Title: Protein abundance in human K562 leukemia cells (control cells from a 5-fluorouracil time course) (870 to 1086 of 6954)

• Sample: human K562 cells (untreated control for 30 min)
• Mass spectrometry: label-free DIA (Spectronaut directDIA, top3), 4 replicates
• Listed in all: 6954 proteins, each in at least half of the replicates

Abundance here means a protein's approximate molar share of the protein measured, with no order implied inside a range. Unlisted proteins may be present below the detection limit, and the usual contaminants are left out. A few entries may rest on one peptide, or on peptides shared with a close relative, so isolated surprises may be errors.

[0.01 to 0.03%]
ABCF2 (ATP-binding cassette sub-family F member 2) [Q9UG63]; ABRACL (Costars family protein ABRACL) [Q9P1F3]; ACACA (Acetyl-CoA carboxylase 1) [Q13085]; ACO2 (Aconitate hydratase, mitochondrial) [Q99798]; ACSL3 (Fatty acid CoA ligase Acsl3) [O95573]; ADD1 (Alpha-adducin) [P35611]; ADK (Adenosine kinase) [P55263]; AIMP2 (Aminoacyl tRNA synthase complex-interacting multifunctional protein 2) [Q13155]; ALDH9A1 (4-trimethylaminobutyraldehyde dehydrogenase) [P49189]; ANP32E (Acidic leucine-rich nuclear phosphoprotein 32 family member E) [Q9BTT0]; AP2B1 (AP-2 complex subunit beta) [P63010]; AP2M1 (AP-2 complex subunit mu) [Q96CW1]; ARL1 (ADP-ribosylation factor-like protein 1) [P40616]; ARPC2 (Actin-related protein 2/3 complex subunit 2) [O15144]; ATP6V0D1 (V-type proton ATPase subunit d 1) [P61421]; ATP6V1B2 (V-type proton ATPase subunit B, brain isoform) [P21281]; ATXN10 (Ataxin-10) [Q9UBB4]; BTF3 (Transcription factor BTF3) [P20290]; C11orf98 (Uncharacterized protein C11orf98) [E9PRG8]; CAB39 (Calcium-binding protein 39) [Q9Y376]; CBS (Cystathionine beta-synthase) [P35520]; CCS (Copper chaperone for superoxide dismutase) [O14618]; CD2AP (CD2-associated protein) [Q9Y5K6]; CDC5L (Cell division cycle 5-like protein) [Q99459]; CDK2 (Cyclin-dependent kinase 2) [P24941].
CHMP5 (Charged multivesicular body protein 5) [Q9NZZ3]; CKAP5 (Cytoskeleton-associated protein 5) [Q14008]; CMC2 (COX assembly mitochondrial protein 2 homolog) [Q9NRP2]; COMT (Catechol O-methyltransferase) [P21964]; COPB1 (Coatomer subunit beta) [P53618]; COPG1 (Coatomer subunit gamma-1) [Q9Y678]; COPZ1 (Coatomer subunit zeta-1) [P61923]; CORO1C (Coronin-1C) [Q9ULV4]; CPSF6 (Cleavage and polyadenylation specificity factor subunit 6) [Q16630]; CPSF7 (Cleavage and polyadenylation specificity factor subunit 7) [Q8N684]; CRTAP (Cartilage-associated protein) [O75718]; CSDE1 (Cold shock domain-containing protein E1) [O75534]; CSNK2B (Casein kinase II subunit beta) [P67870]; CTSB (Cathepsin B) [P07858]; CYRIB (CYFIP-related Rac1 interactor B) [Q9NUQ9]; DAD1 (Dolichyl-diphosphooligosaccharide--protein glycosyltransferase subunit DAD1) [P61803]; DCAKD (Dephospho-CoA kinase domain-containing protein) [Q8WVC6]; DENR (Density-regulated protein) [O43583]; DLST (Dihydrolipoyllysine-residue succinyltransferase component of 2-oxoglutarate dehydrogenase complex, mitochondrial) [P36957]; DNAJA3 (DnaJ homolog subfamily A member 3, mitochondrial) [Q96EY1]; DNMT1 (DNA (cytosine-5)-methyltransferase 1) [P26358]; DYNC1LI1 (Cytoplasmic dynein 1 light intermediate chain 1) [Q9Y6G9]; EDF1 (Endothelial differentiation-related factor 1) [O60869]; EIF3E (Eukaryotic translation initiation factor 3 subunit E) [P60228]; EIF3H (Eukaryotic translation initiation factor 3 subunit H) [O15372].
EIF4G2 (Eukaryotic translation initiation factor 4 gamma 2) [P78344]; ELAC2 (Zinc phosphodiesterase ELAC protein 2) [Q9BQ52]; ELOC (Elongin-C) [Q15369]; ENOPH1 (Enolase-phosphatase E1) [Q9UHY7]; EPS15 (Epidermal growth factor receptor substrate 15) [P42566]; ERH (Enhancer of rudimentary homolog) [P84090]; FAF1 (FAS-associated factor 1) [Q9UNN5]; FARSA (Phenylalanine--tRNA ligase alpha subunit) [Q9Y285]; FDPS (Farnesyl pyrophosphate synthase) [P14324]; FDXR (NADPH:adrenodoxin oxidoreductase, mitochondrial) [P22570]; FEN1 (Flap endonuclease 1) [P39748]; FHOD1 (FH1/FH2 domain-containing protein 1) [Q9Y613]; FKBP2 (Peptidyl-prolyl cis-trans isomerase FKBP2) [P26885]; FLNC (Filamin-C) [Q14315]; GLB1 (Beta-galactosidase) [P16278]; GLRX5 (Glutaredoxin-related protein 5, mitochondrial) [Q86SX6]; GPS1 (COP9 signalosome complex subunit 1) [Q13098]; GRHPR (Glyoxylate reductase/hydroxypyruvate reductase) [Q9UBQ7]; GRPEL1 (GrpE protein homolog 1, mitochondrial) [Q9HAV7]; GSPT1 (Eukaryotic peptide chain release factor GTP-binding subunit ERF3A) [P15170]; GTF2I (General transcription factor II-I) [P78347]; GUSB (Beta-glucuronidase) [P08236]; H1-10 (Histone H1.10) [Q92522]; HARS1 (Histidine--tRNA ligase, cytoplasmic) [P12081]; HEATR1 (HEAT repeat-containing protein 1) [Q9H583].
HIPK3 (Homeodomain-interacting protein kinase 3) [Q9H422]; HK1 (Hexokinase-1) [P19367]; HP1BP3 (Heterochromatin protein 1-binding protein 3) [Q5SSJ5]; HSPA4L (Heat shock 70 kDa protein 4L) [O95757]; HSPBP1 (Hsp70-binding protein 1) [Q9NZL4]; IDH1 (Isocitrate dehydrogenase [NADP] cytoplasmic) [O75874]; IDH3A (Isocitrate dehydrogenase [NAD] subunit alpha, mitochondrial) [P50213]; IMPA1 (Inositol monophosphatase 1) [P29218]; IPO4 (Importin-4) [Q8TEX9]; IPO7 (Importin-7) [O95373]; ISOC1 (Isochorismatase domain-containing protein 1) [Q96CN7]; ITGAE (Integrin alpha-E) [P38570]; JPT1 (Jupiter microtubule associated homolog 1) [Q9UK76]; KARS1 (Lysine--tRNA ligase) [Q15046]; KIF2C (Kinesin-like protein KIF2C) [Q99661]; LAMTOR3 (Ragulator complex protein LAMTOR3) [Q9UHA4]; LRRC47 (Leucine-rich repeat-containing protein 47) [Q8N1G4]; LSM2 (U6 snRNA-associated Sm-like protein LSm2) [Q9Y333]; LZIC (Protein LZIC) [Q8WZA0]; MAGOH (Protein mago nashi homolog) [P61326]; MANF (Mesencephalic astrocyte-derived neurotrophic factor) [P55145]; MAT2A (S-adenosylmethionine synthase isoform type-2) [P31153]; MOB1B (MOB kinase activator 1B) [Q7L9L4]; MOGS (Mannosyl-oligosaccharide glucosidase) [Q13724]; MRPS27 (Small ribosomal subunit protein mS27) [Q92552].
MTCH2 (Mitochondrial carrier homolog 2) [Q9Y6C9]; MYL4 (Myosin light chain 4) [P12829]; MYL6B (Myosin light chain 6B) [P14649]; NAPA (Alpha-soluble NSF attachment protein) [P54920]; NDUFA9 (NADH dehydrogenase [ubiquinone] 1 alpha subcomplex subunit 9, mitochondrial) [Q16795]; NDUFAB1 (Acyl carrier protein, mitochondrial) [O14561]; NDUFAF3 (NADH dehydrogenase [ubiquinone] 1 alpha subcomplex assembly factor 3) [Q9BU61]; NDUFS1 (NADH-ubiquinone oxidoreductase 75 kDa subunit, mitochondrial) [P28331]; NDUFS2 (NADH dehydrogenase [ubiquinone] iron-sulfur protein 2, mitochondrial) [O75306]; NDUFV1 (NADH dehydrogenase [ubiquinone] flavoprotein 1, mitochondrial) [P49821]; NDUFV2 (NADH dehydrogenase [ubiquinone] flavoprotein 2, mitochondrial) [P19404]; NNT (NAD(P) transhydrogenase, mitochondrial) [Q13423]; NOLC1 (Nucleolar and coiled-body phosphoprotein 1) [Q14978]; NOP2 (28S rRNA (cytosine(4447)-C(5))-methyltransferase) [P46087]; NOP58 (Nucleolar protein 58) [Q9Y2X3]; NPC2 (NPC intracellular cholesterol transporter 2) [P61916]; NQO1 (NAD(P)H dehydrogenase [quinone] 1) [P15559]; NSF (Vesicle-fusing ATPase) [P46459]; NUDCD1 (NudC domain-containing protein 1) [Q96RS6]; NUP205 (Nuclear pore complex protein Nup205) [Q92621]; NUP214 (Nuclear pore complex protein Nup214) [P35658]; OTUB1 (Ubiquitin thioesterase OTUB1) [Q96FW1]; OXSR1 (Serine/threonine-protein kinase OSR1) [O95747]; PAFAH1B1 (Platelet-activating factor acetylhydrolase IB subunit beta) [P43034]; PAFAH1B2 (Platelet-activating factor acetylhydrolase IB subunit alpha2) [P68402].
PAIP1 (Polyadenylate-binding protein-interacting protein 1) [Q9H074]; PAK2 (Serine/threonine-protein kinase PAK 2) [Q13177]; PDCD11 (Protein RRP5 homolog) [Q14690]; PDHB (Pyruvate dehydrogenase E1 component subunit beta, mitochondrial) [P11177]; PDLIM1 (PDZ and LIM domain protein 1) [O00151]; PFDN5 (Prefoldin subunit 5) [Q99471]; PGM3 (Phosphoacetylglucosamine mutase) [O95394]; PGP (Glycerol-3-phosphate phosphatase) [A6NDG6]; PGRMC1 (Membrane-associated progesterone receptor component 1) [O00264]; PGRMC2 (Membrane-associated progesterone receptor component 2) [O15173]; PLIN3 (Perilipin-3) [O60664]; PMPCB (Mitochondrial-processing peptidase subunit beta) [O75439]; PNPT1 (Polyribonucleotide nucleotidyltransferase 1, mitochondrial) [Q8TCS8]; POR (NADPH--cytochrome P450 reductase) [P16435]; PPM1F (Protein phosphatase 1F) [P49593]; PPP2CA (Serine/threonine-protein phosphatase 2A catalytic subunit alpha isoform) [P67775]; PRMT1 (Protein arginine N-methyltransferase 1) [Q99873]; PRPF40A (Pre-mRNA-processing factor 40 homolog A) [O75400]; PRPF6 (Pre-mRNA-processing factor 6) [O94906]; PRPS1 (Ribose-phosphate pyrophosphokinase 1) [P60891]; PTMS (Parathymosin) [P20962]; QARS1 (Glutamine--tRNA ligase) [P47897]; RAB14 (Ras-related protein Rab-14) [P61106]; RAB2A (Ras-related protein Rab-2A) [P61019]; RALB (Ras-related protein Ral-B) [P11234].
RALYL (RNA-binding Raly-like protein) [Q86SE5]; REEP6 (Receptor expression-enhancing protein 6) [Q96HR9]; RFC2 (Replication factor C subunit 2) [P35250]; RFC4 (Replication factor C subunit 4) [P35249]; RHOA (Transforming protein RhoA) [P61586]; RHOT2 (Mitochondrial Rho GTPase 2) [Q8IXI1]; RNPEP (Aminopeptidase B) [Q9H4A4]; RO60 (RNA-binding protein RO60) [P10155]; RPL37A (Large ribosomal subunit protein eL43) [P61513]; RPP21 (Ribonuclease P protein subunit p21) [Q9H633]; RPS27 (Small ribosomal subunit protein eS27) [P42677]; RRM1 (Ribonucleoside-diphosphate reductase large subunit) [P23921]; RSRC2 (Arginine/serine-rich coiled-coil protein 2) [Q7L4I2]; RTRAF (RNA transcription, translation and transport factor protein) [Q9Y224]; S100P (Protein S100-P) [P25815]; SAFB (Scaffold attachment factor B1) [Q15424]; SAP18 (Histone deacetylase complex subunit SAP18) [O00422]; SEPTIN11 (Septin-11) [Q9NVA2]; SF3A3 (Splicing factor 3A subunit 3) [Q12874]; SLC25A12 (Electrogenic aspartate/glutamate antiporter SLC25A12, mitochondrial) [O75746]; SLC25A13 (Electrogenic aspartate/glutamate antiporter SLC25A13, mitochondrial) [Q9UJS0]; SMS (Spermine synthase) [P52788]; SNRNP40 (U5 small nuclear ribonucleoprotein 40 kDa protein) [Q96DI7]; SNRPA (U1 small nuclear ribonucleoprotein A) [P09012]; SNX1 (Sorting nexin-1) [Q13596].
SPTBN1 (Spectrin beta chain, non-erythrocytic 1) [Q01082]; SRI (Sorcin) [P30626]; SRP72 (Signal recognition particle subunit SRP72) [O76094]; SRPRA (Signal recognition particle receptor subunit alpha) [P08240]; SRPRB (Signal recognition particle receptor subunit beta) [Q9Y5M8]; SRRM2 (Serine/arginine repetitive matrix protein 2) [Q9UQ35]; SRRT (Serrate RNA effector molecule homolog) [Q9BXP5]; STAT5A (Signal transducer and activator of transcription 5A) [P42229]; STRAP (Serine-threonine kinase receptor-associated protein) [Q9Y3F4]; SUGP2 (SURP and G-patch domain-containing protein 2) [Q8IX01]; SURF4 (Surfeit locus protein 4) [O15260]; TCEA1 (Transcription elongation factor A protein 1) [P23193]; THOC2 (THO complex subunit 2) [Q8NI27]; THYN1 (Thymocyte nuclear protein 1) [Q9P016]; TIMM44 (Mitochondrial import inner membrane translocase subunit TIM44) [O43615]; TIMM50 (Mitochondrial import inner membrane translocase subunit TIM50) [Q3ZCQ8]; TIMM8B (Mitochondrial import inner membrane translocase subunit Tim8 B) [Q9Y5J9]; TIPRL (TIP41-like protein) [O75663]; TMED10 (Transmembrane emp24 domain-containing protein 10) [P49755]; TMED9 (Transmembrane emp24 domain-containing protein 9) [Q9BVK6]; TMEM33 (Transmembrane protein 33) [P57088]; TMEM97 (Sigma intracellular receptor 2) [Q5BJF2]; TNPO2 (Transportin-2) [O14787]; TOMM70 (Mitochondrial import receptor subunit TOM70) [O94826]; TPD52L2 (Tumor protein D54) [O43399].
TPM4 (Tropomyosin alpha-4 chain) [P67936]; TPPP (Tubulin polymerization-promoting protein) [O94811]; TRMT10C (tRNA methyltransferase 10 homolog C) [Q7L0Y3]; TRMT112 (Multifunctional methyltransferase subunit TRM112-like protein) [Q9UI30]; TRMT2A (tRNA (uracil-5-)-methyltransferase homolog A) [Q8IZ69]; TSN (Translin) [Q15631]; TTLL12 (Tubulin--tyrosine ligase-like protein 12) [Q14166]; TXNRD1 (Thioredoxin reductase 1, cytoplasmic) [Q16881]; U2AF1 (Splicing factor U2AF 35 kDa subunit) [Q01081]; UBA2 (SUMO-activating enzyme subunit 2) [Q9UBT2]; UBAP2L (Ubiquitin-associated protein 2-like) [Q14157]; UGDH (UDP-glucose 6-dehydrogenase) [O60701]; UQCRH (Cytochrome b-c1 complex subunit 6, mitochondrial) [P07919]; VPS4A (Vacuolar protein sorting-associated protein 4A) [Q9UN37]; WDR3 (WD repeat-containing protein 3) [Q9UNX4]; WDR77 (Methylosome protein WDR77) [Q9BQA1]; ZNF207 (BUB3-interacting and GLEBS motif-containing protein ZNF207) [O43670].